== Thumpd3 (tRNA (guanine(6)-N(2))-methyltransferase THUMP3), Mus musculus ==

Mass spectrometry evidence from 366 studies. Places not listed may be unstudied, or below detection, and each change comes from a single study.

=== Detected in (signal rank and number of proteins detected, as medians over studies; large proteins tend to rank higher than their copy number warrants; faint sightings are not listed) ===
primary myoblasts — no. 270 of 6000 (1 study)
CLU177 cells — no. 630 of 4100 (1 study)
neural stem cells — no. 840 of 6000 (2 studies, 240 to 1400)
granulosa cells — no. 810 of 3200 (1 study)
activated B cells — no. 1300 of 7800 (2 studies, 1000 to 1600)
LLC cells — no. 1100 of 5500 (1 study)
B16 cells — no. 1100 of 5600 (1 study)
lymph node T cells — no. 1300 of 7000 (1 study)
head — no. 1200 of 5800 (1 study)
embryo — no. 1300 of 5700 (1 study)
NSC-34 cells — no. 1400 of 6300 (1 study)
B16-F10 cells — no. 1500 of 7400 (1 study)
N9 microglia — no. 1400 of 6300 (1 study)
MH22a cells — no. 1400 of 6300 (1 study)
spermatogonia — no. 1400 of 5900 (2 studies, 1100 to 1700)
bone marrow — no. 1600 of 7600 (2 studies, 720 to 2500)
B cells — no. 1600 of 6800 (2 studies, 1300 to 1800)
cancer-associated fibroblasts — no. 1400 of 5500 (1 study)
embryo head — no. 1700 of 7400 (1 study)
marginal zone B cells — no. 1400 of 4900 (1 study)
splenic marginal zone B cells — no. 1400 of 4900 (1 study)
mini-oocytes — no. 1600 of 6000 (1 study)
muscle stem cells — no. 1800 of 6900 (1 study)
cytotoxic T cells — no. 1700 of 6600 (5 studies, 1700 to 2000)
iKras PDAC cells — no. 1500 of 5100 (1 study)
neuroblastoma tumor — no. 2000 of 8200 (2 studies, 1900 to 2100)
retinal progenitor cells — no. 1500 of 4700 (1 study)
blood progenitor cells — no. 2000 of 8300 (1 study)
preCFU-E bone marrow progenitors — no. 1500 of 4400 (1 study)
anterior presomitic mesoderm — no. 1900 of 7500 (1 study)
T-cell blasts — no. 1500 of 4100 (1 study)
AML cells — no. 1700 of 5600 (1 study)
cortical astrocytes — no. 1900 of 6500 (1 study)
MutuDC cells — no. 1900 of 6400 (1 study)
spleen B cells — no. 1800 of 5900 (2 studies)
posterior presomitic mesoderm — no. 2000 of 7400 (1 study)
CD8+ T cells — no. 1900 of 6600 (13 studies, middle half 1800 to 2100)
round spermatids — no. 1900 of 6100 (2 studies, 1700 to 2100)
activated splenocytes — no. 1700 of 5000 (1 study)
preMegE bone marrow progenitors — no. 1600 of 4200 (1 study)
gastruloids — no. 1700 of 5000 (1 study)
gastric epithelial cells — no. 1600 of 4400 (1 study)
podocytes — no. 2100 of 7400 (1 study)
neocortex — no. 1800 of 5100 (1 study)
subcutaneous adipose tissue — no. 2300 of 8700 (1 study)
embryonic stem cells — no. 1700 of 5000 (23 studies, middle half 1500 to 2000)
somites — no. 2100 of 7500 (1 study)
Ba/F3 cells — no. 1700 of 4900 (3 studies, 1700 to 1800)
visceral adipose tissue — no. 2300 of 8700 (1 study)
ML-1 cells — no. 2100 of 7000 (1 study)
Th17 cells — no. 1700 of 4600 (2 studies, 1700 to 1800)
tenocytes — no. 2000 of 6200 (1 study)
IMG microglial cells — no. 2300 of 7700 (2 studies, 2200 to 2400)
muscle satellite cells — no. 1400 of 2700 (1 study)
Paneth cells — no. 1800 of 4600 (1 study)
C2C12 cells — no. 2100 of 6100 (2 studies, 1700 to 2400)
CGR8 cells — no. 2100 of 6000 (1 study)
microglia — no. 2100 of 6100 (8 studies, middle half 2000 to 2200)
spinal cord macrophages — no. 2500 of 8400 (1 study)
intestine — no. 2400 of 7600 (3 studies, 1900 to 3600)
Paneth cells (Mus musculus with Salmonella enterica) — no. 1800 of 4600 (1 study)
testis — no. 2200 of 6600 (6 studies, 790 to 3200)
induced regulatory T cells — no. 1700 of 3800 (1 study)
pre-B cells — no. 1500 of 3100 (1 study)
spinal cord stem cell cultures — no. 1900 of 4900 (1 study)
RAW264.7 cells — no. 2000 of 5300 (3 studies, 1600 to 2600)
CD4+ T cells — no. 2300 of 7100 (7 studies, 1700 to 2800)
lens — no. 1500 of 3100 (2 studies, 1400 to 1700)
reticulocytes — no. 1200 of 1900 (1 study)
lens fiber cells — no. 1400 of 2300 (1 study)
pluripotent stem cells — no. 2400 of 7000 (1 study)
thymus — no. 2500 of 7800 (3 studies, 1600 to 2600)
fetal liver HSPCs — no. 1800 of 3800 (1 study)
paw skin — no. 2400 of 6900 (2 studies, 2200 to 2700)
activated T cells — no. 1400 of 2300 (1 study)
hematopoietic progenitor cells — no. 2400 of 6600 (1 study)
small cell lung cancer cells — no. 2200 of 5700 (1 study)
cortical neurons (Mus musculus with West Nile virus) — no. 2100 of 4800 (1 study)
spermatocytes — no. 2500 of 7000 (1 study)
inhibitory forebrain neurons — no. 1800 of 3800 (1 study)
naive CD8+ T cells — no. 2100 of 4700 (2 studies, 1300 to 2900)
spleen — no. 2500 of 6600 (11 studies, middle half 2200 to 2600)
γδT17 cells — no. 2400 of 6100 (1 study)
BV-2 cells — no. 2400 of 6100 (4 studies, 1500 to 3000)
pancreatic cancer cells — no. 2600 of 7100 (1 study)
Th2 cells — no. 2600 of 7200 (2 studies, 2200 to 3000)
Hepa 1-6 cells — no. 2400 of 6100 (2 studies, 2200 to 2600)
natural killer cells — no. 2100 of 4600 (2 studies, 2100 to 2200)
full-grown oocytes — no. 2000 of 4200 (1 study)
embryonic fibroblasts — no. 2500 of 6500 (17 studies, middle half 2100 to 2800)
nucleus pulposus — no. 2100 of 4300 (1 study)
pancreas — no. 2700 of 7400 (2 studies, 2100 to 3400)
Neuro-2a cells — no. 2700 of 7200 (2 studies)
lineage-negative bone marrow cells — no. 2000 of 4000 (1 study)
T cells — no. 2500 of 6100 (3 studies, 1600 to 2700)
diaphragm — no. 2500 of 6100 (1 study)
preosteoclasts — no. 2400 of 5600 (1 study)
splenic red pulp macrophages — no. 2600 of 6400 (1 study)
glomeruli — no. 3200 of 9700 (1 study)
hepatoma cells — no. 3000 of 8600 (1 study)
NIH-3T3 cells — no. 2300 of 4900 (5 studies, 2100 to 3100)
distal colon — no. 2500 of 6000 (1 study)
small intestine — no. 2700 of 6900 (1 study)
pancreatic epithelial cells — no. 2400 of 5400 (1 study)
pancreatic islets — no. 2800 of 7200 (4 studies, 2700 to 4100)
peritoneal macrophages — no. 2700 of 6800 (1 study)
embryonic cerebral cortex — no. 2600 of 6200 (2 studies, 2600 to 2700)
ileum — no. 2600 of 6100 (1 study)
lung adenocarcinoma cells — no. 2500 of 5500 (1 study)
spinal cord neural stem cells — no. 2500 of 5400 (1 study)
immortalized macrophages — no. 2400 of 4900 (1 study)
blood myeloid cells — no. 2600 of 6000 (1 study)
proximal colon — no. 2600 of 5900 (1 study)
mIMCD-3 cells — no. 2400 of 5100 (2 studies, 2100 to 2700)
bone marrow-derived macrophages — no. 2700 of 6200 (8 studies, middle half 2300 to 3000)
forearm bone — no. 2800 of 6400 (1 study)
blastocyst — no. 2300 of 4400 (3 studies, 2200 to 2700)
MII oocytes — no. 2500 of 5200 (2 studies, 2000 to 3000)
mammary tumor cells — no. 1800 of 2700 (1 study)
brown adipose tissue — no. 2800 of 6300 (2 studies, 2600 to 3000)
activated CD4+ T cells — no. 2400 of 4600 (2 studies, 1700 to 3100)
cultured microglia — no. 3000 of 7000 (1 study)
naive CD4+ T cells — no. 2000 of 3100 (1 study)
bone marrow pro/pre-B cells — no. 2300 of 4200 (1 study)
late 1-cell embryo — no. 2600 of 5200 (2 studies, 2500 to 2700)
KPK cells — no. 2200 of 3700 (1 study)
femur — no. 2900 of 6200 (1 study)
colon epithelial cells — no. 3000 of 6800 (3 studies, 1500 to 3400)
pelvis — no. 2900 of 6100 (1 study)
ovary — no. 3100 of 6900 (2 studies, 2800 to 3400)
Hoxb8 progenitor cells — no. 2600 of 4800 (1 study)
skin fibroblasts — no. 2800 of 5400 (1 study)
AML12 cells — no. 2400 of 4100 (3 studies, 1700 to 2500)
dentate gyrus — no. 2600 of 4700 (1 study)
forebrain — no. 3300 of 7600 (1 study)
immortalized bone marrow-derived macrophages — no. 2600 of 4800 (4 studies, 2100 to 3100)
bone marrow inflammatory monocytes — no. 3200 of 6700 (1 study)
astrocytes — no. 3200 of 6800 (2 studies, 2700 to 3700)
bone marrow neutrophils — no. 2400 of 3800 (2 studies, 2300 to 2500)
reprogrammed hepatocytes — no. 2400 of 3800 (1 study)
pericytes — no. 2800 of 5000 (1 study)
sublingual gland — no. 2500 of 3900 (1 study)
peritoneal exudate cells — no. 2700 of 4700 (1 study)
Pfa1 cells — no. 2500 of 4100 (1 study)
hypothalamus — no. 3200 of 6700 (4 studies, 2600 to 4000)
dorsal root ganglion — no. 3600 of 7900 (3 studies, 700 to 3700)
liver — no. 3100 of 5900 (38 studies, middle half 2400 to 3700)
midbrain — no. 2900 of 5100 (1 study)
kidney medullary cells — no. 2600 of 4200 (1 study)
fibroblasts — no. 3300 of 6400 (2 studies, 2700 to 3900)
thalamus — no. 3900 of 8800 (1 study)
cortical neurons — no. 3100 of 5800 (6 studies, 2300 to 4100)
late 2-cell embryo — no. 3000 of 5200 (2 studies, 2800 to 3200)
peritoneal mast cells — no. 2900 of 4700 (1 study)
colon — no. 3800 of 8200 (4 studies, 2500 to 4200)
bone marrow monocytes — no. 2800 of 4200 (1 study)
mast cells — no. 3500 of 6600 (1 study)
sperm — no. 2900 of 4600 (2 studies, 2800 to 3000)
striatum — no. 3600 of 7000 (2 studies, 3100 to 4100)
kidney — no. 3500 of 6600 (13 studies, middle half 3000 to 3800)
J774A.1 cells — no. 3300 of 5900 (1 study)
lung neutrophils — no. 2800 of 4200 (1 study)
BMA3.1A7 cells — no. 3300 of 5500 (1 study)
hepatocytes — no. 3800 of 7700 (2 studies, 2300 to 5400)
gonadal white adipocytes — no. 3800 of 7600 (1 study)
heart — no. 3500 of 6200 (4 studies, 620 to 4100)
kidney glomerulus — no. 4200 of 8800 (1 study)
glomerulus — no. 3600 of 6300 (3 studies, 3500 to 4600)
skeletal muscle — no. 3900 of 7500 (2 studies, 3800 to 4100)
cardiac outflow tract — no. 3600 of 6200 (1 study)
heart left ventricle — no. 3300 of 5100 (2 studies, 3100 to 3400)
hippocampus — no. 3800 of 6900 (8 studies, middle half 2800 to 4600)
prefrontal cortex — no. 3600 of 6200 (1 study)
stomach — no. 4000 of 7700 (3 studies, 3800 to 4100)
LM3 cells — no. 3500 of 5800 (1 study)
bEnd.3 cells — no. 3400 of 5300 (2 studies)
MIN6 cells — no. 4300 of 8300 (1 study)
calvaria — no. 3200 of 4600 (1 study)
sciatic nerve — no. 4000 of 7000 (3 studies, 3600 to 4200)
brain — no. 3900 of 6900 (14 studies, middle half 2600 to 4100)
gonadal adipose tissue — no. 3800 of 6400 (1 study)
brain endothelial cells — no. 4100 of 7200 (1 study)
lung fibroblasts — no. 4000 of 7100 (1 study)
subcutaneous white adipose tissue — no. 4100 of 7100 (2 studies, 4000 to 4100)
MEF cells — no. 3500 of 5100 (1 study)
lung — no. 4100 of 7000 (9 studies, middle half 3500 to 4800)
epididymal white adipose tissue — no. 3900 of 6200 (3 studies, 3300 to 4100)
retina — no. 4500 of 7500 (2 studies, 3800 to 5200)
kidney tubules — no. 4100 of 6100 (2 studies, 3800 to 4300)
large intestine — no. 4500 of 7300 (1 study)
cerebral cortex — no. 4400 of 7000 (5 studies, 4000 to 4900)
primary neurons — no. 5200 of 9200 (1 study)
liver sinusoidal endothelial cells — no. 4400 of 6500 (1 study)
intestinal epithelial cells — no. 4700 of 7300 (1 study)
thoracic aorta — no. 5300 of 7900 (1 study)

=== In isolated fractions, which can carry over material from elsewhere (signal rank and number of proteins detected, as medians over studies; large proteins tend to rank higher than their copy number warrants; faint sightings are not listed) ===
brain endothelial cells, extracellular vesicles — no. 830 of 4900 (1 study)
C2C12 cells, cytoplasm — no. 1600 of 6900 (1 study)
bone marrow, cytoplasm — no. 1600 of 7300 (1 study)

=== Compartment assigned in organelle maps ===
cytoplasm — liver

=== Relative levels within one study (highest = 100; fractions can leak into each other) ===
blastocyst 100, late 1-cell embryo 71, morula 61, late 2-cell embryo 60, down to 8-cell embryo 43
microglia 100, BV-2 cells 94, cultured microglia 48
spleen 100, bone marrow 95, small intestine 60, gonadal adipose tissue 51, down to lung 40
paw skin 100, dorsal root ganglion 47, sciatic nerve 32, dorsal spinal cord 31
fractions of neural stem cells: cytosol 100, whole 58, nucleus 9
fractions of 4T1 cells: large extracellular vesicles 100, blebbisomes 73, small extracellular vesicles 54, 2800 g pellet 25, down to motile vesicles 23

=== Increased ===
primary B cells from mouse lymph nodes, activated in culture; LPS + IL-4 stimulation vs naive: 1.8× (n=3)
primary B cells from mouse lymph nodes; activated vs naive: 3.3× (n=3)
CD19+ B cells sorted from lymph nodes of adult C57BL/6 mice; LPS and IL-4 (24 h) vs naive: 1.7× (n=3)
B cells purified from lymph nodes of adult C57BL/6 mice; anti-CD40 (40 h) vs naive: 1.5× (n=3)
B cells purified from lymph nodes of adult C57BL/6 mice; anti-CD40 + IL-4 (40 h) vs naive: 1.7× (n=3)
B cells purified from lymph nodes of adult C57BL/6 mice; anti-IgM (40 h) vs naive: 1.7× (n=3)
B cells purified from lymph nodes of adult C57BL/6 mice; anti-IgM + anti-CD40 (40 h) vs naive: 1.6× (n=3); this study has 2 more such comparisons
blastocysts from C57BL/6J female x PWK/PhJ male mice, cultured in vitro from 8-cell embryos vs full-grown oocytes of C57BL/6J female mice; blastocyst vs full-grown oocyte: 3.6× (n=2)
mouse kidney medullary (KM) cells; ethanol vs untreated, in wild-type cells: 2.7× (n=3)
liver of mice; liver-specific Lonp1 knockout vs wild type: 1.8× (n=3)
quiescent primary lung fibroblasts from mice, grown to confluence in culture; 32 °C vs 37 °C, both in 350 mOsm/l medium: 1.5× (n=2)
oocyte-like cells (mini-oocytes) induced in culture from mouse embryonic stem cells vs fully grown oocytes collected from ovaries of mice; 4F mini-oocytes (day 21) vs in vivo fully grown oocytes: 1.8× (n=3)
oocyte-like cells (mini-oocytes) induced in culture from mouse embryonic stem cells vs fully grown oocytes collected from ovaries of mice; 8F mini-oocytes (day 21) vs in vivo fully grown oocytes: 1.9× (n=3)
mouse NIH-3T3 fibroblasts; valinomycin with oleic acid vs valinomycin alone: quantified only in Valinomycin + oleic acid (n=3)
right ventricle of mice; Pkp2 conditional knockout vs control: 1.4× (n=5)

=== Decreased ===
brain of C57BL/6J mice; 4 weeks vs 1 week of age: 1.6× (n=9)
C2C12 mouse myoblast cells; Zbed6 knockout vs wild type: 1.5×
EpCAM+ colonic epithelial cells sorted from distal colon of C57BL/6 mice; wild-type C. rodentium-attached cells (6 dpi) vs uninfected: 3.4× (n=3)
EpCAM+ colonic epithelial cells sorted from distal colon of C57BL/6 mice; CRM12 C. rodentium-attached cells (6 dpi) vs uninfected: 3.1× (n=3)
EpCAM+ colonic epithelial cells sorted from distal colon of C57BL/6 mice; C. rodentium-attached vs non-attached cells, wild-type infection at 6 dpi: 2× (n=3)
EpCAM+ colonic epithelial cells sorted from distal colon of C57BL/6 mice; C. rodentium-attached vs non-attached cells, CRM12 infection at 6 dpi: 2× (n=3)
mouse embryonic fibroblasts and early iPSC colonies during reprogramming with Yamanaka factors; CYLD-deficient vs wild-type, day 3 of reprogramming: 1.9× (n=3)
46C mouse embryonic stem cells; 2i + LIF medium vs serum + LIF medium: 1.5× (n=2)
immortalized mouse macrophages with CRISPR MARCKS knockout; LPS (6 h) vs untreated, in MARCKS knockout cells: 1.7× (n=3)
intestinal epithelial cells isolated from the colon of mice; wild-type Citrobacter rodentium infection vs uninfected: 1.4× (n=2)
quiescent primary lung fibroblasts from mice, grown to confluence in culture; 450 mOsm/l medium vs 350 mOsm/l control, both at 37 °C: 1.3× (n=2)
mouse embryonic fibroblast (MEF) cells; osmotic stress (sucrose 450 mosm/L, 24 h) vs control medium, both mock transfected: 1.8× (n=5)
oocytes isolated from mouse ovaries; postnatal day 5 vs day 2: 2.4× (n=6)

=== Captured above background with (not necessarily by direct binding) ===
streptavidin pull-downs from mouse embryonic stem cells stably expressing BirA* fusion proteins; BirA*-LSD1 pull-down vs BirA*-NLS, retinoic acid for 24 h: 3× (n=4)

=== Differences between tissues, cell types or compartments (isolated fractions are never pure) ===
extracellular vesicles from mouse 4T1 breast cancer cells; MoVes vs large EVs: 4.6× lower (n=3)
mouse neural stem cells; nucleus vs whole cell input: 6.1× lower (n=4)
mouse neural stem cells; nucleus vs cytosol: 11× lower (n=4)
Mus musculus T-cell blasts; TIS vs parental cell lysate: 2.2× lower (n=3)
Mus musculus T-cell blasts; exosomes vs parental cell lysate: 3.1× lower (n=3)
Mus musculus T-cell blasts; TIS vs parental cell lysate: 2.9× lower (n=3)
Mus musculus T-cell blasts; exosomes vs parental cell lysate: 1.8× lower (n=3)

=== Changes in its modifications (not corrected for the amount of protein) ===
S182 phosphorylation (P97770): mouse 3T3-L1 adipocytes differentiated in culture; antimycin A vs untreated, both insulin-stimulated: 1.8× lower (n=4)
S184 phosphorylation (P97770): mouse 3T3-L1 adipocytes differentiated in culture; insulin (100 nM, 10 min) vs no insulin, in MPQ-treated cells: quantified only in MPQ insulin (n=4)